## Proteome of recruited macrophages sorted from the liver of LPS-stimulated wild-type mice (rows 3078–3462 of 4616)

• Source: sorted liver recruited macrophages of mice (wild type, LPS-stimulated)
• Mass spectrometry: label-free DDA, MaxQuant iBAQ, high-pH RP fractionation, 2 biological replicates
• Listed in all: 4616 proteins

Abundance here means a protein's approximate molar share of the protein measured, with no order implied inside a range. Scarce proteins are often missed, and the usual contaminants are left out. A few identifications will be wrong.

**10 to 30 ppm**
• Abca6
• Abca9
• Abcf1
• Abcg2
• Abitram
• Acad10
• Acox2
• Acsm1
• Acy1
• Adsl
• Afg1l
• Agpat3
• Alad
• Aldh1l1/Aldh1l2
• Ankrd46
• Antxr2
• Aqr
• Arglu1
• Arhgap25
• Arhgef7
• Arrb1
• Arsa
• Arvcf
• Ash2l
• Asl
• Atg7
• Atl2
• Atp9b
• Atrx
• Bola2
• Bop1
• Brox
• C3
• Calhm2
• Cbr1
• Ccar2
• Ccdc125
• Cd5l
• Cdkn1b
• Ces1
• Clec12a
• Clic3
• Cmc1
• Cog2
• Commd1
• Commd10
• Commd2
• Coq6
• Crk
• Cryl1
• Csde1
• Cse1l
• Ctbs
• Ctnnbl1
• Cul1
• Cyp3a25
• Dazap1
• Dennd4c
• Dgkz
• Dhrs13
• Dnajb12
• Dnase2
• Dock4
• Dock5
• Ehbp1l1
• Eif4e2
• Eml2
• Eml4
• Eny2
• Epb41l3
• Epb41l5
• Erbin
• Esd
• Etf1
• Fam210b
• Farp1
• Fcrla
• Fes
• Fmnl2
• Frmd8
• G3bp2
• Galk1
• Gatc
• Gbf1
• Gc
• Gdap2
• Gid8
• Gmpr2
• Gnmt
• Golim4
• Gpat3
• Hars2
• Herpud2
• Hk3
• Hmg20a
• Hpd
• Htra2
• Igf2bp2
• Igflr1
• Ikbkb
• Ikzf3/Ikzf2/Ikzf4
• Il18
• Il1rn
• Il6st
• Insr
• Isoc1
• Itga8
• Itpa
• Itpr1
• Itprip
• Kiaa0319l
• Klc4
• Ldhd
• Lilrb4a/Lilrb4b
• Lrch4
• Lsm14a
• Ly9
• Map2k3/Map2k6
• Mapkapk2
• Mapkapk3
• Mat2b
• Mcat
• Mcm3
• Mcm6
• Mdp1
• Med30
• Mipep
• Mmaa
• Mme
• Mrpl20
• Mrpl24
• Mrpl47
• Msmo1
• Mup20
• Naa11/Naa10
• Naalad2
• Nadk2
• Nid2
• Nmi
• Npr1
• NP_001002898.1 (signal-regulatory protein beta 1)
• NP_001020554.1 (uncharacterized protein LOC574404)
• NP_001073293.1 (heterogeneous nuclear ribonucleoprotein H3)
• NP_001074646.1 (kinesin-like protein KIF13B)
• NP_001074790.1 (sister chromatid cohesion protein PDS5 homolog A)
• NP_001166930.1 (signal-regulatory protein beta 1-like precursor)
• NP_001186065.1 (microtubule-actin cross-linking factor 1 isoform 1)
• NP_001258544.1 (flap endonuclease 1)
• NP_032375.2 (interleukin-10 receptor subunit beta precursor)
• NP_033190.2 (SH3 domain-binding protein 1)
• NP_067278.2 (nucleolar complex protein 2 homolog)
• NP_076160.1 (methylosome subunit pICln)
• NP_081789.1 (nucleoporin 205)
• NP_084311.1 (golgi autoantigen, golgin subfamily b, macrogolgin 1)
• NP_570933.1 (beta-adrenergic receptor kinase 1)
• NP_570952.1 (cytochrome P450, family 4, subfamily f, polypeptide 13)
• NP_666087.3 (probable ATP-dependent RNA helicase DDX46)
• NP_780562.2 (exocyst complex component 6)
• NP_908942.1 (calumenin isoform 2 precursor)
• Nup133
• Nvl
• Nxf1
• Oasl1
• Oma1
• Pacsin3
• Pafah1b3
• Paqr4
• Pbxip1
• Pds5b
• Pdxdc1
• Pfdn2
• Pgp
• Pip5k1c
• Plcb3
• Pnpla6
• Ppp2r1b
• Ppp3r1
• Ppp6r3
• Prep
• Prpf6
• Psmb8
• Ptpa
• Pycr3
• Pzp
• Q91V76 (Ester hydrolase C11orf54 homolog)
• Qrsl1
• Ramp1
• Ranbp9
• Rasa3
• Rasgrp2
• Rdh13
• Reep3
• Rgs14
• Rock2
• Sart3
• Sec24a
• Selenbp2/Selenbp1
• Serpina1b
• Serpinc1
• Sh3glb2
• Slc12a4
• Slc12a6
• Slc26a1
• Slc36a1
• Slc38a10
• Smap1
• Smpdl3a
• Sntb2
• Sod3
• Son
• Sp110
• Srpk1
• Stmn1
• Stxbp1
• Suds3
• Syap1
• Sympk
• Tbc1d17
• Tbl1xr1
• Tcerg1
• Tdrkh
• Tgfbr2
• Thbs4
• Them6
• Thoc2
• Tjp1
• Tmem201
• Tmem68
• Tmem87b
• Top2a
• Tprg1l
• Trappc5
• Triap1
• Txndc15
• Txnrd1
• Ube2k
• Ubp1
• Use1
• Usp7
• Vps52
• Vrk3
• Wdfy3
• Wdr77
• Wdr81
• Wls
• Wrnip1
• Xab2
• Yars1
• Yars2
• Yif1b
• Zbp1
• Zfyve26
• Znrf2

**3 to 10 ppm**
• Aars1
• Abcb10
• Abcb8
• Acbd5
• Ace
• Afap1
• Arfgef1
• Arid1a
• Aspn
• Atg5
• Atg9a
• B3gnt7
• Bag5
• Btk
• Casp7
• Cdh2
• Cilp
• Clcn5
• Clpb
• Cnnm3
• Cnot9
• Coq8a
• Cpsf1
• Cul3
• Cxadr
• Cyp4a12a
• Cyp4a14
• Dnajb1/Dnajb4
• Dnajc16
• Dok2
• Dpy19l1
• Eif2a
• Eif2b4
• Fahd1
• Fbln5
• Ftsj3
• Fyco1
• Gabarapl2
• Gabpa
• Gjb1
• Gmppa
• Gpr107
• Hdac2
• Herpud1
• Kif3b
• Klf13
• Max
• Meak7
• Mfge8
• Mpp7
• Mpst
• Mtap
• Mthfd1l
• Mtor
• Mup3/Mup4
• Mycbp2
• Myef2
• Nasp
• Nat10
• Nckap1
• Ngdn
• Nmnat3
• Nos3
• Nosip
• NP_001087222.1 (splicing factor, arginine/serine-rich 11 isoform 1)
• NP_001139479.1 (tripartite motif-containing 12C)
• NP_001155896.1 (Rho GTPase activating protein 4 isoform 3)
• NP_001191839.1 (uncharacterized protein LOC226691)
• NP_035495.2 (intersectin-2 isoform 2)
• NP_059504.2 (A-kinase anchor protein 8-like)
• NP_066356.3 (thymidine kinase 2, mitochondrial precursor)
• NP_081546.1 (exocyst complex component 1)
• NP_081982.1 (neuroblastoma-amplified protein)
• NP_598531.2 (uncharacterized aarF domain-containing protein kinase 4)
• NP_620086.2 (putative ribosomal RNA methyltransferase NOP2)
• Nrbp1
• Nubp1
• Nup107
• Nup43
• Orai1
• Paf1
• Pah
• Parp9
• Pdcd4
• Pde2a
• Pecr
• Pgam5
• Pls3
• Ppil3
• Ppp3ca
• Prodh2
• Ptpra
• Qpctl
• Rab3gap2
• Rabgap1
• Rabl3
• Ranbp2
• Renbp
• Riox2
• Rnmt
• Rpl35a
• Safb
• Sardh
• Sdhaf2
• Shc1/Shc2
• Sirt7
• Sla
• Slc25a35
• Slc30a1
• Smarca2
• Spg11
• Srp54
• St3gal4
• Stat6
• Stx6
• Tbcb
• Tfrc
• Thoc5
• Tnpo1
• Trappc14
• Trappc4
• Trim56
• Trmt61a
• Tyk2
• Ube2m
• Ube4a
• Ubr4
• Wdfy2
• Wtap
• XP_001477896.2 (LOW QUALITY PROTEIN: E3 ubiquitin-protein ligase RNF213)
• Yme1l1
• Znf800